== GALNT6 (Polypeptide N-acetylgalactosaminyltransferase 6), Homo sapiens ==

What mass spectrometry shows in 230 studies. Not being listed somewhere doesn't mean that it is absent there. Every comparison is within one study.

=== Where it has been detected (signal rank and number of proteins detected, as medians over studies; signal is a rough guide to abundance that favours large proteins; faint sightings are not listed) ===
- prostate cancer organoids  rank 540 of 7100 (1 study)
- tear fluid  rank 490 of 2400 (5 studies, 280 to 1000)
- tear fluid and conjunctival cells  rank 350 of 1100 (1 study)
- mammary xenograft tumor (Homo sapiens with Mus musculus)  rank 1100 of 8100 (1 study)
- MFM223 and MDA-MB-231 cells  rank 1100 of 6900 (1 study)
- T-ALL cells  rank 1300 of 7500 (1 study)
- NCI-H1568 cells  rank 1200 of 7200 (1 study)
- uterine fluid  rank 760 of 2400 (1 study)
- SU.86.86 cells  rank 1600 of 7900 (1 study)
- bronchoalveolar lavage fluid  rank 800 of 2000 (3 studies, 400 to 3200)
- amniotic fluid  rank 820 of 1700 (2 studies, 800 to 850)
- cerebrospinal fluid  rank 730 of 1300 (6 studies, 460 to 1000)
- sputum  rank 880 of 1800 (3 studies, 330 to 1100)
- BT-20 cells  rank 1600 of 6000 (2 studies, 770 to 2500)
- induced hepatocytes  rank 1700 of 5900 (1 study)
- jejunal enterocytes  rank 1800 of 6200 (1 study)
- breast tumor  rank 1400 of 3900 (4 studies, 740 to 3700)
- nasal secretions  rank 890 of 1400 (1 study)
- organotypic epidermis  rank 2000 of 6700 (1 study)
- MCF7-TR cells  rank 880 of 1300 (1 study)
- Calu-3 cells  rank 2100 of 7400 (1 study)
- KM12C cells  rank 2100 of 6800 (1 study)
- LS1034 cells  rank 2300 of 7900 (1 study)
- Caco-2 cells  rank 2000 of 5700 (4 studies, 1300 to 3700)
- placenta barrier model  rank 2200 of 7000 (1 study)
- hTERT-BJ-5ta fibroblasts  rank 1300 of 2300 (1 study)
- NCI-H1975 cells  rank 1500 of 3000 (1 study)
- MDA-MB-415 cells  rank 1700 of 4000 (1 study)
- intestinal epithelial cell monolayers  rank 2000 of 5500 (1 study)
- limbal epithelial stem cells  rank 1800 of 4100 (1 study)
- N/TERT-1 keratinocytes  rank 2300 of 6900 (1 study)
- BJ fibroblasts  rank 1500 of 2500 (1 study)
- colorectal cancer organoids  rank 2400 of 6300 (2 studies, 1700 to 3000)
- Calu-3 cells (Homo sapiens with Severe acute respiratory syndrome coronavirus 2)  rank 2600 of 7400 (1 study)
- KYSE-270 cells  rank 2700 of 8300 (1 study)
- low-grade serous ovarian cancer cells  rank 1800 of 3400 (1 study)
- MCF-7 cells  rank 2700 of 6700 (16 studies, middle half 1800 to 3300)
- keratinocytes  rank 2400 of 4900 (1 study)
- colon organoids  rank 2600 of 5400 (2 studies, 1900 to 3200)
- blood  rank 2000 of 3400 (1 study)
- bone marrow plasma cells  rank 1900 of 2800 (1 study)
- A431 cells  rank 3200 of 8000 (2 studies, 2300 to 4000)
- transplanted colon organoids  rank 2400 of 4700 (1 study)
- fibroblasts (Homo sapiens with human cytomegalovirus)  rank 2900 of 6600 (1 study)
- SCC-25 cells  rank 2100 of 3300 (1 study)
- nasal mucosa  rank 2300 of 4000 (1 study)
- honeycomb cyst airway  rank 2200 of 3500 (1 study)
- RKO cells  rank 3100 of 7000 (5 studies, 1500 to 3600)
- embryoid bodies  rank 3500 of 8900 (1 study)
- Caco-2 cells (Homo sapiens with Severe acute respiratory syndrome coronavirus 2)  rank 2700 of 5200 (3 studies, 1400 to 3600)
- H441 cells  rank 3300 of 7700 (2 studies, 3000 to 3600)
- AMO-1 cells  rank 2700 of 5300 (1 study)
- olfactory mucosa  rank 2200 of 3300 (1 study)
- HFFF2 cells (Homo sapiens with Human betaherpesvirus 5)  rank 3100 of 6800 (1 study)
- HFFF2 cells  rank 3100 of 6700 (1 study)
- SK-BR-3 cells  rank 2200 of 3200 (1 study)
- proximal tubular epithelial cells  rank 3100 of 6400 (1 study)
- occipital cortex  rank 2400 of 3800 (1 study)
- jejunal mucosa  rank 3100 of 6400 (1 study)
- DLD-1 cells  rank 3700 of 8900 (3 studies, 3200 to 4300)
- T47D cells  rank 2700 of 4800 (3 studies, 2500 to 3600)
- enteroids  rank 3200 of 6300 (1 study)
- ovarian tumor  rank 3200 of 6400 (1 study)
- BJ-5ta cells  rank 3200 of 6400 (1 study)
- SW480 cells  rank 3500 of 7400 (6 studies, 1500 to 4100)
- fibroblasts (Homo sapiens with Murine respirovirus)  rank 3500 of 7300 (1 study)
- KM12SM cells  rank 3400 of 6700 (1 study)
- SW1463 cells  rank 3800 of 8600 (1 study)
- LM2 cells  rank 3600 of 7400 (1 study)
- colorectal tumor  rank 3800 of 8000 (2 studies, 2700 to 4800)
- monocyte-derived macrophages  rank 3200 of 5800 (5 studies, 1800 to 4000)
- skin organoid epidermis  rank 3600 of 7100 (1 study)
- bile duct  rank 2900 of 4600 (1 study)
- LS174T cells  rank 3300 of 6000 (1 study)
- fibroblasts  rank 3700 of 7300 (3 studies, 3400 to 4300)
- iPSC-derived endothelial cells  rank 3600 of 6700 (1 study)
- PEO1 cells  rank 3400 of 6300 (1 study)
- naive pluripotent stem cells  rank 2800 of 4300 (1 study)
- PC-3 cells  rank 3700 of 7200 (6 studies, 1600 to 5300)
- SW620 cells  rank 3600 of 6800 (3 studies, 3400 to 4200)
- HUVEC  rank 3700 of 6500 (3 studies, 2800 to 4600)
- patient-derived tumoroids  rank 3700 of 6600 (1 study)
- embryonic stem cells  rank 4300 of 8900 (1 study)
- jejunal enteroids  rank 3800 of 6700 (1 study)
- mesangial cells  rank 3800 of 6800 (1 study)
- microglia  rank 3900 of 7200 (1 study)
- gastric cancer cell lines  rank 4000 of 7500 (1 study)
- KM12L4a cells  rank 3500 of 5600 (1 study)
- dermal microvascular endothelial cells  rank 3800 of 6500 (1 study)
- LS180 cells  rank 4900 of 11000 (1 study)
- BT-474 cells  rank 4000 of 7300 (2 studies, 2800 to 5300)
- foreskin fibroblasts  rank 3300 of 4800 (1 study)
- GP2d cells  rank 3700 of 6200 (1 study)
- umbilical vein endothelial cells  rank 3800 of 6500 (1 study)
- HFFF-TERT fibroblasts (Homo sapiens with human cytomegalovirus)  rank 3600 of 5800 (1 study)
- SH-SY5Y cells  rank 4600 of 9400 (1 study)
- renal proximal tubular epithelial cells (Homo sapiens with BK polyomavirus)  rank 4200 of 7500 (1 study)
- HT-1080 cells  rank 4400 of 8500 (2 studies, 4200 to 4600)
- Ishikawa cells  rank 4000 of 6800 (1 study)
- HFF-1 cells (Homo sapiens with Human betaherpesvirus 5)  rank 3400 of 5100 (1 study)
- HFFF-TERT fibroblasts (Homo sapiens with Human betaherpesvirus 5)  rank 4100 of 7000 (2 studies, 3800 to 4300)
- CD4+ T cells  rank 4300 of 7700 (1 study)
- iPSC-derived macrophages  rank 4700 of 9100 (1 study)
- bronchial epithelial cells  rank 3600 of 5500 (1 study)
- head and neck squamous cell carcinoma tumor  rank 4700 of 9200 (1 study)
- mesenchymal stem cells  rank 4100 of 6800 (1 study)
- OV231 cells  rank 4200 of 7200 (1 study)
- lung  rank 4100 of 6700 (2 studies, 3000 to 5200)
- renal proximal tubular epithelial cells  rank 4400 of 7500 (1 study)
- MM.1S cells  rank 3700 of 5400 (1 study)
- COR-L24 cells  rank 4700 of 8500 (1 study)
- bronchial epithelial cells (Homo sapiens with Severe acute respiratory syndrome coronavirus 2)  rank 3700 of 5400 (1 study)
- TIG-3 cells  rank 4100 of 6700 (1 study)
- skin fibroblasts  rank 4400 of 7300 (2 studies, 3600 to 5200)
- colorectal adenoma  rank 4000 of 6300 (2 studies, 3600 to 4500)
- fibroblasts (Homo sapiens with Human betaherpesvirus 5)  rank 4300 of 6900 (1 study)
- lung endothelial cells  rank 4800 of 8500 (1 study)
- urothelial cells  rank 4500 of 7500 (1 study)
- brain microvascular endothelial cells  rank 4200 of 6500 (2 studies, 3000 to 5400)
- HaCaT cells (Homo sapiens with Human alphaherpesvirus 1)  rank 4000 of 5800 (1 study)
- IMR-90 cells  rank 4500 of 7500 (1 study)
- brain endothelial cells  rank 4800 of 8500 (1 study)
- MDA-MB-231 cells  rank 5100 of 9500 (2 studies, 3900 to 6300)
- trophectoderm-like cells  rank 4900 of 8600 (1 study)
- HaCaT cells  rank 4500 of 7100 (2 studies, 4000 to 5100)
- urothelial cells (Homo sapiens with BK polyomavirus)  rank 4700 of 7500 (1 study)
- kidney endothelial cells  rank 5000 of 8500 (1 study)
- EBC-1 cells  rank 4600 of 7100 (1 study)
- MCF7 and T47D cells  rank 4700 of 7400 (1 study)
- MDA-MB-468 cells  rank 5700 of 11000 (1 study)
- iPSC-derived microglia  rank 4400 of 6500 (1 study)
- cardiac endothelial cells  rank 5100 of 8400 (1 study)
- OVCAR-3 cells  rank 5200 of 8700 (2 studies, 4400 to 6100)
- aortic endothelial cells  rank 5200 of 8600 (1 study)
- MCF10A cells  rank 4900 of 7400 (3 studies, 2800 to 5000)
- THP-1 macrophages  rank 4800 of 7100 (1 study)
- cultured breast cell line  rank 4800 of 6900 (1 study)
- KBM-7 cells  rank 5100 of 7500 (1 study)
- HT-29 cells  rank 5000 of 7500 (1 study)
- HMy2.C1R cells  rank 5100 of 7700 (1 study)
- THP-1 macrophages (Homo sapiens with Vaccinia virus)  rank 5000 of 7200 (1 study)
- LPS141 cells  rank 5500 of 8200 (1 study)
- RC-K8 cells  rank 5400 of 7800 (1 study)
- HEK293 cells  rank 5800 of 9000 (3 studies, 3900 to 7200)
- blood outgrowth endothelial cells  rank 5600 of 8300 (1 study)
- pancreatic tumor  rank 5700 of 8200 (2 studies, 5100 to 6200)
- SNU-C5 cells (Homo sapiens with Escherichia coli)  rank 6000 of 9100 (1 study)
- kidney tubular epithelial cells  rank 6100 of 9200 (1 study)
- HCT116 cells  rank 6100 of 9000 (1 study)

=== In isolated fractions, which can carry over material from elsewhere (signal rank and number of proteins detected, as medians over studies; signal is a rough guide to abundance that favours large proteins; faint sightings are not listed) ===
- SK-BR-3 cells, membranes  rank 230 of 2500 (1 study)
- RKO cells, culture medium  rank 220 of 2200 (1 study)
- DiFi cells, supermeres  rank 180 of 1100 (2 studies, 170 to 180)
- HBEC34-KT cells, culture medium  rank 400 of 5000 (1 study)
- PANC-1 cells, cell surface  rank 270 of 1400 (1 study)
- SK-N-AS cells, plasma membrane  rank 590 of 4400 (1 study)
- PANC-1 cells, culture medium  rank 350 of 1200 (1 study)
- keratinocytes, culture medium  rank 420 of 1600 (1 study)
- SUIT-2 cells, culture medium  rank 480 of 1900 (1 study)
- KM12L4a cells, culture medium  rank 610 of 2700 (1 study)
- LS1034 cells, culture medium  rank 880 of 5700 (1 study)
- SW480 cells, culture medium  rank 770 of 3700 (2 studies, 460 to 1100)
- Caco-2 cells, culture medium  rank 600 of 2200 (1 study)
- Caco-2 cells, membranes  rank 760 of 2600 (1 study)
- bronchial epithelial cells, mucus  rank 960 of 4000 (1 study)
- fibroblasts, organelles  rank 1300 of 6700 (1 study)
- fibroblasts, organelles (Homo sapiens with Murine respirovirus)  rank 1300 of 6700 (1 study)
- AMO-1 cells, cell surface  rank 1000 of 3400 (1 study)
- colorectal cancer organoids, culture medium  rank 1100 of 3700 (1 study)
- PC-3 cells, membranes  rank 1200 of 4600 (1 study)

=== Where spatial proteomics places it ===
- Golgi apparatus  U2OS cells, MRC-5 cells, fibroblasts
- golgi apparatus  Flp-In 293 cells, HEK293 cells
- Golgi apparatus, including endosome and lysosome  HCC827 cells, MCF7 cells, NCI-H322 cells

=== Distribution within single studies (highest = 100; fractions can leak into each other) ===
- breast cancer cell lines 100, large intestine cancer cell lines 80, upper aerodigestive tract cancer cell lines 69, urinary tract cancer cells 62, down to biliary tract cancer cell lines 9
- SK-BR-3 cells 100, LCC2 cells 98, HCC70 cells 72, HCC1954 cells 45, down to BT-549 cells 18
- HCC1419 cells 100, BT-20 cells 51, MCF7 cells 38, T47D cells 37, down to CAL-51 cells 13
- MDA-MB-453 cells 100, SUM185PE cells 100, HCC2157 cells 34, MDA-MB-468 cells 27, down to BT-549 cells 18
- RKO cells 100, HT-29 cells 9, induced pluripotent stem cells 7
- foreskin fibroblasts 100, embryoid bodies 81, embryonic stem cells 52
- RPMI-8402 cells 100, MOLT-14 cells 81, CCRF-CEM cells 80, P12-ICHIKAWA cells 72, down to ALL-PO cells 5
- SU.86.86 cells 100, KYSE-270 cells 40, COR-L24 cells 13, TT cells 1
- SK-BR-3 cells membranes 100, Caco-2 cells membranes 39, PNT2 cells membranes 6
- HUVEC 100, iPSC-derived endothelial cells 48, induced pluripotent stem cells 8
- A431 cells 100, LPS141 cells 43, MCF7 cells 41, Jurkat cells 29, down to NCI-H1975 cells 18
- MCF7 cells 100, RKO cells 77, Jurkat cells 9, GAMG cells 8, down to A549 cells 2
- NCI-H1437 cells culture medium 100, NCI-H1975 cells culture medium 48, NCI-H23 cells culture medium 7
- fractions of MDA-MB-231 cells: motile vesicles 100, large extracellular vesicles 71, blebbisomes 38, small extracellular vesicles 17

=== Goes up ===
- extracellular vesicles isolated from human amniotic fluid | term vs second trimester gestation | 2.2-fold (n=6)
- primary B cells isolated from human peripheral blood and cultured | EBV infection (4 days) vs uninfected | 1.4-fold (n=3)
- primary B cells isolated from human peripheral blood and cultured | EBV infection (7 days) vs uninfected | 1.8-fold (n=3)
- primary B cells isolated from human peripheral blood and cultured | EBV infection (14 days) vs uninfected | 2.1-fold (n=3)
- primary B cells isolated from human peripheral blood and cultured | EBV infection (28 days) vs uninfected | 2.4-fold (n=3)
- surgically resected breast tissue from patients with triple-negative breast cancer | triple-negative breast tumor vs matched adjacent non-tumor tissue | 2.4-fold (n=9)
- human BT474 breast cancer cells | 20 µM E2 vs untreated | 2.5-fold (n=4)
- human BT-549 breast cancer cells vs human MCF-10A breast epithelial cells | BT-549 triple-negative breast cancer cells vs non-tumorigenic MCF-10A cells | 2.2-fold (n=9)
- cultured human cells | FBL knockdown vs scrambled control, 48 h | 1.5-fold (n=3)
- embryoid bodies differentiated from human HS980 embryonic stem cells vs human HS980 embryonic stem cells | embryoid body differentiation vs undifferentiated stem cells | 1.5-fold (n=3)
- human HEK293 cells | AOX expression in COX6B1 knockout vs COX6B1 knockout | 1.6-fold (n=3)
- human HFF-1 foreskin fibroblasts | HCMV infection (72 h) vs mock, in wild-type cells | 1.6-fold (n=4)
- human HT-1080 cells | PSTK knockout vs wild type, both treated with BSO | 1.5-fold (n=5)
- induced hepatocytes differentiated from human iPSCs in culture vs human induced pluripotent stem cells | induced hepatocytes vs iPSCs, both control | 2.6-fold (n=5)
- human iPSC-derived endothelial cells vs human induced pluripotent stem cells | iPSC-derived endothelial cells (day 21) vs undifferentiated iPSCs | 6.6-fold (n=3)
- human induced pluripotent stem cells differentiated into keratinocytes in culture | day 17 of differentiation vs day 0 | 4.4-fold (n=5)
- human Ff-I01 iPSCs differentiated into hepatocyte-like cells in 2D culture | day 7 of differentiation vs day 0 iPSCs | 2.2-fold (n=3)
- human Ff-I01 iPSCs differentiated into hepatocyte-like cells in 2D culture | day 17 of differentiation vs day 0 iPSCs | 4.5-fold (n=2)
- human Ff-I01 iPSCs differentiated into hepatocyte-like cells in 2D culture | day 21 of differentiation vs day 0 iPSCs | 3.4-fold (n=3)
- human JMSU1 bladder cancer cells | erdafitinib-resistant vs parental | 1.9-fold (n=3)
- lysosomes isolated by Lyso-IP from human K562 CRISPRi cells (total lysosomal extract) | ATP6V1E1 knockdown vs non-targeting control | 2-fold (n=3)
- human MCF10A cells | TGF-β1 (10 days) vs untreated | 1.6-fold (n=2)
- human MDA-MB-231 breast cancer cells | palbociclib (7 days) vs DMSO, in serum-containing medium | 1.6-fold (n=2)
- human MDA-MB-231 breast cancer cells | palbociclib (7 days) vs DMSO, serum-free medium for the last 24 h | 1.4-fold (n=3)
- human MDA-MB-231 triple-negative breast cancer cells | radioresistant vs parental (radiosensitive) | 5.5-fold (n=3)
- human PaTu-8902 pancreatic cancer cells | 500 nM brequinar (7 days) vs DMSO | 1.8-fold (n=3)
- human PaTu-8902 pancreatic cancer cells | 5 uM brequinar (7 days) vs DMSO | 1.3-fold (n=3)
- human PC-3 prostate cancer cells | long-term zinc treatment vs untreated | 2.6-fold (n=3)
- human PC3 prostate cancer cells vs human RWPE-1 benign prostate epithelial cells | PC3 prostate cancer cells vs benign RWPE-1 cells, both in MEM | 2.5-fold (n=3)
- human PC3 cells | compound T (48 h) vs DMSO | 1.5-fold (n=3)
- cell surface proteins of human SH-SY5Y cells | sacsin knockout vs wild type | 5.1-fold (n=3)
- human SH-SY5Y neuroblastoma cells | retinoic acid in 10% FBS for 6 days vs undifferentiated | 7.7-fold (n=3)
- human SH-SY5Y neuroblastoma cells | retinoic acid in 3% FBS for 6 days vs undifferentiated | 10-fold (n=3)
- human SK-N-BE2 neuroblastoma cells expressing Cas9 | MPP8 knockout vs non-targeting control | quantified only in MPP8 knockout (n=3)
- sputum of adults and adolescents | primary ciliary dyskinesia vs cystic fibrosis before therapy | 2-fold (n=29)
- PMA-differentiated human THP-1 macrophages vs human THP-1 cells | PMA-differentiated M0 macrophages vs undifferentiated THP-1 monocytes | quantified only in M0 (n=3)
- human naive pluripotent stem cells differentiated in 2D culture toward trophectoderm | 2% DMSO vs N2B27 medium without DMSO | 1.6-fold

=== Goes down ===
- human 22Rv1 prostate cancer cells vs human RWPE-1 benign prostate epithelial cells | 22Rv1 prostate cancer cells vs benign RWPE-1 cells, both in MEM | quantified only in RWPE-1 MEM (n=3)
- human Calu-3 cells | SARS-CoV-2 infection (24 h) vs mock | 1.3-fold (n=3)
- colorectal carcinoma tissue vs colorectal adenoma tissue | colorectal cancer vs adenoma | 1.8-fold (n=30)
- human HCC827 lung adenocarcinoma cells | gefitinib-resistant HCC827/GR vs parental HCC827 | quantified only in HCC827 parental (n=3)
- human HCT116 cells | indisulam (24 h) vs DMSO | 1.7-fold (n=6)
- proliferative early-passage human IMR90 lung fibroblasts | serum starvation (0.01% FBS, 1 day) vs complete medium | 1.7-fold (n=3)
- human induced pluripotent stem cells 201B7 vs human dermal fibroblasts HDF1388 in culture | iPSC 201B7 vs parental dermal fibroblasts | 2.8-fold (n=3)
- early-stage non-small cell lung cancer tumours | squamous cell carcinoma vs adenocarcinoma | 1.4-fold (n=32)
- human MCF-7 breast cancer cells | human plasma-like medium vs conventional DMEM, both in 2D culture | 2.1-fold (n=4)

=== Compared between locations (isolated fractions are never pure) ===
- Homo sapiens A549 cells | late vs early endosomes, infected without amphotericin B | 4-fold lower (n=3)
- Homo sapiens CD4+ T cells | membrane/organelle fraction vs cytosol, resting cells | 9.6-fold higher (n=3)
- conditioned medium of human DiFi colorectal cancer cells | supermeres vs extracellular vesicle pellet, 2D culture | 5.9-fold higher (n=3)
- conditioned medium of human DiFi colorectal cancer cells | supermeres vs extracellular vesicle pellet, 3D culture | 4.1-fold higher (n=3)
- Homo sapiens | foreskin fibroblasts vs HS980 embryonic stem cells | 1.9-fold higher (n=3)
- Homo sapiens | HUVECs vs iPSCs | 13-fold higher (n=3)
- extracellular vesicles from human MDA-MB-231 breast cancer cells | MoVes vs small EVs | 6.3-fold higher (n=3)
- Homo sapiens | RKO cells vs iPSCs | 14-fold higher (n=3)